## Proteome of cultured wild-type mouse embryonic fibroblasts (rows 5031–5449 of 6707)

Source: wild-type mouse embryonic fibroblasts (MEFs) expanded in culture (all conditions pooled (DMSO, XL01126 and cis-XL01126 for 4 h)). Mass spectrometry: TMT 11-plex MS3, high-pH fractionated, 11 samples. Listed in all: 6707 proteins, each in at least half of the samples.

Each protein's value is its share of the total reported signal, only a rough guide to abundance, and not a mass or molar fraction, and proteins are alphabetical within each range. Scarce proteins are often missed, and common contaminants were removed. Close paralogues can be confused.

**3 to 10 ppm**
Gene	Name
Aar2	Protein AAR2 homolog
Abat	4-aminobutyrate aminotransferase, mitochondrial
Abcd1	ATP-binding cassette sub-family D member 1
Abhd4	(Lyso)-N-acylphosphatidylethanolamine lipase
Abi2	Abl interactor 2
Abitram	Protein Abitram
Abl2	Tyrosine-protein kinase ABL2
Acad11	Acyl-CoA dehydrogenase family member 11
Acss2	Acetyl-coenzyme A synthetase, cytoplasmic
Adam15	Disintegrin and metalloproteinase domain-containing protein 15
Adamts12	A disintegrin and metalloproteinase with thrombospondin motifs 12
Adamts5	A disintegrin and metalloproteinase with thrombospondin motifs 5
Adck1	AarF domain-containing protein kinase 1
Adi1	Acireductone dioxygenase
Afg1l	AFG1-like ATPase
Ago1	Protein argonaute-1
Agpat2	1-acyl-sn-glycerol-3-phosphate acyltransferase beta
Agrn	Agrin
Ahcyl2	Putative adenosylhomocysteinase 3
Aifm2	Ferroptosis suppressor protein 1
Akap10	A-kinase anchor protein 10, mitochondrial
Alkbh5	RNA demethylase ALKBH5
Als2	Alsin
Amd1/Amd2	S-adenosylmethionine decarboxylase proenzyme 1
Amfr	E3 ubiquitin-protein ligase AMFR
Anapc10	Anaphase-promoting complex subunit 10
Ank3	Ankyrin-3
Ankib1	Ankyrin repeat and IBR domain-containing protein 1
Ankrd40	Ankyrin repeat domain-containing protein 40
Ap3b2	AP-3 complex subunit beta-2
Ap4m1	AP-4 complex subunit mu-1
Apc	Adenomatous polyposis coli protein
Aplf	Aprataxin and PNK-like factor
Arhgap31	Rho GTPase-activating protein 31
Arhgef19	Rho guanine nucleotide exchange factor 19
Arid4b	AT-rich interactive domain-containing protein 4B
Arl14ep	ARL14 effector protein
Arnt	Aryl hydrocarbon receptor nuclear translocator
Asxl3	Putative Polycomb group protein ASXL3
Atf1/Crem	Cyclic AMP-dependent transcription factor ATF-1
Atf7	Cyclic AMP-dependent transcription factor ATF-7
Atg2a	Autophagy-related protein 2 homolog A
Atp11c	Phospholipid-transporting ATPase 11C
Atp8b2	Phospholipid-transporting ATPase ID
Atxn1l	Ataxin-1-like
B4galnt1	Beta-1,4 N-acetylgalactosaminyltransferase 1
Bcl2l1	Bcl-2-like protein 1
Bdh1	D-beta-hydroxybutyrate dehydrogenase, mitochondrial
Bloc1s2	Biogenesis of lysosome-related organelles complex 1 subunit 2
Bloc1s4	Biogenesis of lysosome-related organelles complex 1 subunit 4
Blzf1	Golgin-45
Bpgm	Bisphosphoglycerate mutase
Brms1l	Breast cancer metastasis-suppressor 1-like protein
Brpf1	Peregrin
C1galt1	Glycoprotein-N-acetylgalactosamine 3-beta-galactosyltransferase 1
C1galt1c1	C1GALT1-specific chaperone 1
Cap2	Adenylyl cyclase-associated protein 2
Capn6	Calpain-6
Card19	Caspase recruitment domain-containing protein 19
Cblb	E3 ubiquitin-protein ligase CBL-B
Cc2d2a	Coiled-coil and C2 domain-containing protein 2A
Ccdc9b	Coiled-coil domain-containing protein 9B
Ccnl1	Cyclin-L1
Cd276	CD276 antigen
Cd82	CD82 antigen
Cdan1	Codanin-1
Cdc123	Translation initiation factor eIF2 assembly protein
Cdk18	Cyclin-dependent kinase 18
Cdk9	Cyclin-dependent kinase 9
Cdkn1a	Cyclin-dependent kinase inhibitor 1
Cdr2	Cerebellar degeneration-related protein 2
Cep43	Centrosomal protein 43
Cep76	Centrosomal protein of 76 kDa
Cept1	Choline/ethanolaminephosphotransferase 1
Cers4	Ceramide synthase 4
Chtf18	Chromosome transmission fidelity protein 18 homolog
Ciao2a	Cytosolic iron-sulfur assembly component 2A
Ciao2b	Cytosolic iron-sulfur assembly component 2B
Cks2	Cyclin-dependent kinases regulatory subunit 2
Clstn1	Calsyntenin-1
Cmtm7	CKLF-like MARVEL transmembrane domain-containing protein 7
Cnep1r1	Nuclear envelope phosphatase-regulatory subunit 1
Cnot6l	CCR4-NOT transcription complex subunit 6-like
Col16a1	Collagen alpha-1(XVI) chain
Col18a1	Collagen alpha-1(XVIII) chain
Cops7b	COP9 signalosome complex subunit 7b
Coq3	Ubiquinone biosynthesis O-methyltransferase, mitochondrial
Cox14	Cytochrome c oxidase assembly protein COX14
Cox15	Heme A synthase COX15
Cox16	Cytochrome c oxidase assembly protein COX16 homolog, mitochondrial
Cpne8	Copine-8
Cpsf4	Cleavage and polyadenylation specificity factor subunit 4
Cpt1c	Palmitoyl thioesterase CPT1C
Creb1	Cyclic AMP-responsive element-binding protein 1
Creb3l2	Cyclic AMP-responsive element-binding protein 3-like protein 2
Creg1	Protein CREG1
Crtc3	CREB-regulated transcription coactivator 3
Csgalnact2	Chondroitin sulfate N-acetylgalactosaminyltransferase 2
Ctdspl2	CTD small phosphatase-like protein 2
Ctnnal1	Alpha-catulin
Cwc25	Pre-mRNA-splicing factor CWC25 homolog
Cyp4f14	Leukotriene-B4 omega-hydroxylase 3
Ddr1	Epithelial discoidin domain-containing receptor 1
Ddx28	Probable ATP-dependent RNA helicase DDX28
Dennd1a	DENN domain-containing protein 1A
Dennd6a	Protein DENND6A
Dffa	DNA fragmentation factor subunit alpha
Dgkq	Diacylglycerol kinase theta
Dgkz	Diacylglycerol kinase zeta
Dnaaf9	Dynein axonemal assembly factor 9
Dnajb14	DnaJ homolog subfamily B member 14
Dnajb6	DnaJ homolog subfamily B member 6
Dnase2	Deoxyribonuclease-2-alpha
Dnlz	DNL-type zinc finger protein
Dnttip1	Deoxynucleotidyltransferase terminal-interacting protein 1
DSCC1	Sister chromatid cohesion protein DCC1
Dstyk	Dual serine/threonine and tyrosine protein kinase
Eed	Polycomb protein EED
Eef2k	Eukaryotic elongation factor 2 kinase
Efcab14	EF-hand calcium-binding domain-containing protein 14
Egln1	Egl nine homolog 1
Ehmt2	Histone-lysine N-methyltransferase EHMT2
Ell	RNA polymerase II elongation factor ELL
Elovl1	Very long chain fatty acid elongase 1
Enpep	Glutamyl aminopeptidase
Erbb2	Receptor tyrosine-protein kinase erbB-2
Ercc3	General transcription and DNA repair factor IIH helicase/translocase subunit XPB
Ercc4	DNA repair endonuclease XPF
Erf	ETS domain-containing transcription factor ERF
Etnk1	Ethanolamine kinase 1
Evc2	Limbin
Evl	Ena/VASP-like protein
Fabp4	Fatty acid-binding protein, adipocyte
Fam118b	Protein FAM118B
Fam20a	Pseudokinase FAM20A
Fam234a	Protein FAM234A
Fars2	Phenylalanine--tRNA ligase, mitochondrial
Fas	Tumor necrosis factor receptor superfamily member 6
Ferry3	FERRY endosomal RAB5 effector complex subunit 3
Fgf2	Fibroblast growth factor 2
Fig4	Polyphosphoinositide phosphatase
Fkbpl	FK506-binding protein-like
Foxc1	Forkhead box protein C1
Foxc2	Forkhead box protein C2
Foxo1	Forkhead box protein O1
Frmd6	FERM domain-containing protein 6
Fsaf1	40S small subunit processome assembly factor 1
Fzd6	Frizzled-6
Gan	Gigaxonin
Gatd1	Glutamine amidotransferase-like class 1 domain-containing protein 1
Gbe1	1,4-alpha-glucan-branching enzyme
Gcnt4	Beta-1,3-galactosyl-O-glycosyl-glycoprotein beta-1,6-N-acetylglucosaminyltransferase 4
Get1	Guided entry of tail-anchored proteins factor 1
Gins1	DNA replication complex GINS protein PSF1
Glrx2	Glutaredoxin-2, mitochondrial
Gmip	GEM-interacting protein
Gorasp1	Golgi reassembly-stacking protein 1
Gpalpp1	GPALPP motifs-containing protein 1
Gpat4	Glycerol-3-phosphate acyltransferase 4
Gpn1	GPN-loop GTPase 1
Gpsm2	G-protein-signaling modulator 2
Grk6	G protein-coupled receptor kinase 6
Gtf2h1	General transcription factor IIH subunit 1
Gtpbp2	GTP-binding protein 2
Gtpbp3	5-taurinomethyluridine-[tRNA] synthase subunit GTPB3, mitochondrial
Gtpbp6	Putative GTP-binding protein 6
Guf1	Translation factor Guf1, mitochondrial
Hdac4	Histone deacetylase 4
Hscb	Iron-sulfur cluster co-chaperone protein HscB
Hsf1	Heat shock factor protein 1
Hspa12a	Heat shock 70 kDa protein 12A
Hspb6	Heat shock protein beta-6
Htra1	Serine protease HTRA1
Ibtk	Inhibitor of Bruton tyrosine kinase
Ift52	Intraflagellar transport protein 52 homolog
Inpp4a	Inositol polyphosphate-4-phosphatase type I A
Inpp5k	Inositol polyphosphate 5-phosphatase K
Ints9	Integrator complex subunit 9
Irs1	Insulin receptor substrate 1
Islr	Immunoglobulin superfamily containing leucine-rich repeat protein
Itga6	Integrin alpha-6
Itga9	Integrin alpha-9
Itgb1bp1	Integrin beta-1-binding protein 1
Jmjd7	Bifunctional peptidase and (3S)-lysyl hydroxylase Jmjd7
Kat8	Histone acetyltransferase KAT8
Katnb1	Katanin p80 WD40 repeat-containing subunit B1
Kctd5	BTB/POZ domain-containing protein KCTD5
Kif22	Kinesin-like protein KIF22
Klhl25	Kelch-like protein 25
Knop1	Lysine-rich nucleolar protein 1
Kptn	KICSTOR complex protein kaptin
Ldah	Lipid droplet-associated hydrolase
Limk2	LIM domain kinase 2
Lpin1	Phosphatidate phosphatase LPIN1
Lrrc14	Leucine-rich repeat-containing protein 14
Lrrc20	Leucine-rich repeat-containing protein 20
Lrrc7	Leucine-rich repeat-containing protein 7
Lrrk2	Leucine-rich repeat serine/threonine-protein kinase 2
Lyn	Tyrosine-protein kinase Lyn
Maip1	m-AAA protease-interacting protein 1, mitochondrial
Map2k5	Dual specificity mitogen-activated protein kinase kinase 5
Mapk12	Mitogen-activated protein kinase 12
Marf1	Meiosis regulator and mRNA stability factor 1
Mark4	MAP/microtubule affinity-regulating kinase 4
Mbd1	Methyl-CpG-binding domain protein 1
Mcee	Methylmalonyl-CoA epimerase, mitochondrial
Mcm3ap	Germinal-center associated nuclear protein
Med30	Mediator of RNA polymerase II transcription subunit 30
Med8	Mediator of RNA polymerase II transcription subunit 8
Meis1/Meis2/Meis3	Homeobox protein Meis1
Melk	Maternal embryonic leucine zipper kinase
Metap1d	Methionine aminopeptidase 1D, mitochondrial
Mettl6	tRNA N(3)-cytidine methyltransferase METTL6
Mettl9	Protein-L-histidine N-pros-methyltransferase
Mgat4b	Alpha-1,3-mannosyl-glycoprotein 4-beta-N-acetylglucosaminyltransferase B
Mgmt	Methylated-DNA--protein-cysteine methyltransferase
Mien1	Migration and invasion enhancer 1
Mindy1	Ubiquitin carboxyl-terminal hydrolase MINDY-1
Mink1	Misshapen-like kinase 1
Mrpl32	Large ribosomal subunit protein bL32m
Mrpl43	Large ribosomal subunit protein mL43
Mrpl48	Large ribosomal subunit protein mL48
Mrps18a	Large ribosomal subunit protein mL66
Msmo1	Methylsterol monooxygenase 1
Mtmr3	Phosphatidylinositol-3,5-bisphosphate 3-phosphatase MTMR3
Muc2	Mucin-2
Myl1/Myl3	Myosin light chain 1/3, skeletal muscle isoform
Myo19	Unconventional myosin-XIX
Naa38	N-alpha-acetyltransferase 38, NatC auxiliary subunit
Naf1	H/ACA ribonucleoprotein complex non-core subunit NAF1
Nbr1	Next to BRCA1 gene 1 protein
Nckipsd	NCK-interacting protein with SH3 domain
Ndufaf1	Complex I intermediate-associated protein 30, mitochondrial
Ndufv3	NADH dehydrogenase [ubiquinone] flavoprotein 3, mitochondrial
Nectin3	Nectin-3
Nepro	Nucleolus and neural progenitor protein
Neu1	Sialidase-1
Nfat5	Nuclear factor of activated T-cells 5
Nfkbia	NF-kappa-B inhibitor alpha
Nphp3	Nephrocystin-3
Nr2c2ap	Nuclear receptor 2C2-associated protein
Nr2f2/Nr2f1	COUP transcription factor 2
Nsd3	Histone-lysine N-methyltransferase NSD3
Nudt8	Mitochondrial coenzyme A diphosphatase NUDT8
Nuf2	Kinetochore protein Nuf2
Orc4	Origin recognition complex subunit 4
Oxsm	3-oxoacyl-[acyl-carrier-protein] synthase, mitochondrial
Pam	Peptidyl-glycine alpha-amidating monooxygenase
Pan2	PAN2-PAN3 deadenylation complex catalytic subunit Pan2
Paox	Peroxisomal N(1)-acetyl-spermine/spermidine oxidase
Pard6b	Partitioning defective 6 homolog beta
Pask	PAS domain-containing serine/threonine-protein kinase
Pdcd2l	Programmed cell death protein 2-like
Pdhx	Pyruvate dehydrogenase protein X component, mitochondrial
Pdk1	[Pyruvate dehydrogenase (acetyl-transferring)] kinase isozyme 1, mitochondrial
Pex13	Peroxisomal membrane protein PEX13
Pfkfb2	6-phosphofructo-2-kinase/fructose-2,6-bisphosphatase 2
Phf20l1	PHD finger protein 20-like protein 1
Phf8	Histone lysine demethylase PHF8
Phkb	Phosphorylase b kinase regulatory subunit beta
Pip4k2a	Phosphatidylinositol 5-phosphate 4-kinase type-2 alpha
Pisd	Phosphatidylserine decarboxylase proenzyme, mitochondrial
Plcl1	Inactive phospholipase C-like protein 1
Plekho1	Pleckstrin homology domain-containing family O member 1
Plscr1	Phospholipid scramblase 1
Pnisr	Arginine/serine-rich protein PNISR
Pnpo	Pyridoxine-5'-phosphate oxidase
Polr1e	DNA-directed RNA polymerase I subunit RPA49
Polr1h	DNA-directed RNA polymerase I subunit RPA12
Polr2m	DNA-directed RNA polymerase II subunit GRINL1A
Polr3e	DNA-directed RNA polymerase III subunit RPC5
Ppp6r2	Serine/threonine-protein phosphatase 6 regulatory subunit 2
Prnp	Major prion protein
Procr	Endothelial protein C receptor
Prpf38a	Pre-mRNA-splicing factor 38A
Prr14	Proline-rich protein 14
Ptpmt1	Phosphatidylglycerophosphatase and protein-tyrosine phosphatase 1
Ptpn14	Tyrosine-protein phosphatase non-receptor type 14
Ptprj	Receptor-type tyrosine-protein phosphatase eta
Q8BN57	Protein C3orf33 homolog
Q922M7	Ashwin
Qpctl	Glutaminyl-peptide cyclotransferase-like protein
Rab11fip2	Rab11 family-interacting protein 2
Rab39b	Ras-related protein Rab-39B
Rabif	Guanine nucleotide exchange factor MSS4
Rai1	Retinoic acid-induced protein 1
Rassf8	Ras association domain-containing protein 8
Rbm42	RNA-binding protein 42
Rbpj	Recombining binding protein suppressor of hairless
Rbpms	RNA-binding protein with multiple splicing
Reep4	Receptor expression-enhancing protein 4
Rex1bd	Required for excision 1-B domain-containing protein
Rfk	Riboflavin kinase
Rgs12	Regulator of G-protein signaling 12
Rhobtb3	Rho-related BTB domain-containing protein 3
Rhoq	Rho-related GTP-binding protein RhoQ
Ric1	Guanine nucleotide exchange factor subunit RIC1
Robo1	Roundabout homolog 1
Rrm2b	Ribonucleoside-diphosphate reductase subunit M2 B
Rtf2	Replication termination factor 2
Rtn4ip1	NAD(P)H oxidoreductase RTN4IP1, mitochondrial
Rxrb	Retinoic acid receptor RXR-beta
Rybp	RING1 and YY1-binding protein
Sash1	SAM and SH3 domain-containing protein 1
Saysd1	SAYSvFN domain-containing protein 1
Sc5d	Lathosterol oxidase
Scaf4	SR-related and CTD-associated factor 4
Scaf8	SR-related and CTD-associated factor 8
Scarb1	Scavenger receptor class B member 1
Sco1	Protein SCO1 homolog, mitochondrial
Sdhaf2	Succinate dehydrogenase assembly factor 2, mitochondrial
Sdhc	Succinate dehydrogenase cytochrome b560 subunit, mitochondrial
Sec11c	Signal peptidase complex catalytic subunit SEC11C
Senp7	Sentrin-specific protease 7
Sf3b5	Splicing factor 3B subunit 5
Sin3b	Paired amphipathic helix protein Sin3b
Sirt1	NAD-dependent protein deacetylase sirtuin-1
Slc12a6	Solute carrier family 12 member 6
Slc25a32	Solute carrier family 25 member 32
Slc26a2	Sulfate transporter
Slc35a1	CMP-sialic acid transporter
Slc35e1	Solute carrier family 35 member E1
Slc35e3	Solute carrier family 35 member E3
Slc35f6	Solute carrier family 35 member F6
Slc38a7	Sodium-coupled neutral amino acid transporter 7
Slc39a13	Zinc transporter ZIP13
Slirp	SRA stem-loop-interacting RNA-binding protein, mitochondrial
Smarcad1	SWI/SNF-related matrix-associated actin-dependent regulator of chromatin subfamily A containing DEAD/H box 1
Smc5	Structural maintenance of chromosomes protein 5
Smg7	Nonsense-mediated mRNA decay factor SMG7
Snip1	Smad nuclear-interacting protein 1
Snx33	Sorting nexin-33
Spg11	Spatacsin
Spp1	Osteopontin
Ssbp3	Single-stranded DNA-binding protein 3
St7/St7l	Suppressor of tumorigenicity 7 protein
Stambpl1	AMSH-like protease
Stard5	StAR-related lipid transfer protein 5
Stx2	Syntaxin-2
Stx6	Syntaxin-6
Svep1	Sushi, von Willebrand factor type A, EGF and pentraxin domain-containing protein 1
Syne3	Nesprin-3
Tab2	TGF-beta-activated kinase 1 and MAP3K7-binding protein 2
Taf12	Transcription initiation factor TFIID subunit 12
Taf6l	TAF6-like RNA polymerase II p300/CBP-associated factor-associated factor 65 kDa subunit 6L
Taok2	Serine/threonine-protein kinase TAO2
Tapt1	Transmembrane anterior posterior transformation protein 1
Tarbp2	RISC-loading complex subunit TARBP2
Tasor	Protein TASOR
Tbc1d20	TBC1 domain family member 20
Tbc1d24	TBC1 domain family member 24
Tbl1xr1	F-box-like/WD repeat-containing protein TBL1XR1
Tbpl1	TATA box-binding protein-like 1
Tbrg1	Transforming growth factor beta regulator 1
Tcf20	Transcription factor 20
Tcf4	Transcription factor 4
Tdg	G/T mismatch-specific thymine DNA glycosylase
Tdrkh	Tudor and KH domain-containing protein
Tent4b	Terminal nucleotidyltransferase 4B
Tfcp2	Alpha-globin transcription factor CP2
Them4	Acyl-coenzyme A thioesterase THEM4
Thg1l	Probable tRNA(His) guanylyltransferase
Timmdc1	Complex I assembly factor TIMMDC1, mitochondrial
Timp3	Metalloproteinase inhibitor 3
Tlk1	Serine/threonine-protein kinase tousled-like 1
Tma16	Translation machinery-associated protein 16
Tmbim1	Protein lifeguard 3
Tmem205	Transmembrane protein 205
Tmem38b	Trimeric intracellular cation channel type B
Tmem41b	Transmembrane protein 41B
Tmem59	Transmembrane protein 59
Tmem70	Transmembrane protein 70, mitochondrial
Tmem9b	Transmembrane protein 9B
Tmtc4	Protein O-mannosyl-transferase TMTC4
Tnip1	TNFAIP3-interacting protein 1
Tox4	TOX high mobility group box family member 4
Tpd52l1	Tumor protein D53
Tpst2	Protein-tyrosine sulfotransferase 2
Traf6	TNF receptor-associated factor 6
Trappc10	Trafficking protein particle complex subunit 10
Trim35	E3 ubiquitin-protein ligase TRIM35
Trpm4	Transient receptor potential cation channel subfamily M member 4
Trpm7	Transient receptor potential cation channel subfamily M member 7
Tsc22d1	TSC22 domain family protein 1
Tssc4	U5 small nuclear ribonucleoprotein TSSC4
Ttc19	Tetratricopeptide repeat protein 19, mitochondrial
Ttk	Dual specificity protein kinase TTK
Tubgcp5	Gamma-tubulin complex component 5
Tut1	Speckle targeted PIP5K1A-regulated poly(A) polymerase
Tut4	Terminal uridylyltransferase 4
Tyk2	Non-receptor tyrosine-protein kinase TYK2
Tyw5	tRNA wybutosine-synthesizing protein 5
Ube2s	Ubiquitin-conjugating enzyme E2 S
Ufc1	Ubiquitin-fold modifier-conjugating enzyme 1
Unc119	Protein unc-119 homolog A
Unc5c	Netrin receptor UNC5C
Unk	RING finger protein unkempt homolog
Uros	Uroporphyrinogen-III synthase
Usf1	Upstream stimulatory factor 1
Usp36	Ubiquitin carboxyl-terminal hydrolase 36
Usp38	Ubiquitin carboxyl-terminal hydrolase 38
Vill	Villin-like protein
Wdfy2	WD repeat and FYVE domain-containing protein 2
Wdr19	WD repeat-containing protein 19
Wdr62	WD repeat-containing protein 62
Wdr89	WD repeat-containing protein 89
Wdtc1	WD and tetratricopeptide repeats protein 1
Wwp2	NEDD4-like E3 ubiquitin-protein ligase WWP2
Xpr1	Solute carrier family 53 member 1
Ydjc	Carbohydrate deacetylase
Yipf4	Protein YIPF4
Zbtb7a	Zinc finger and BTB domain-containing protein 7A
Zfand6	AN1-type zinc finger protein 6
Zfp37	Zinc finger protein 37
Zgpat	Zinc finger CCCH-type with G patch domain-containing protein
Zmiz1	Zinc finger MIZ domain-containing protein 1
Znf148	Zinc finger protein 148
Znf516	Zinc finger protein 516
Znf800	Zinc finger protein 800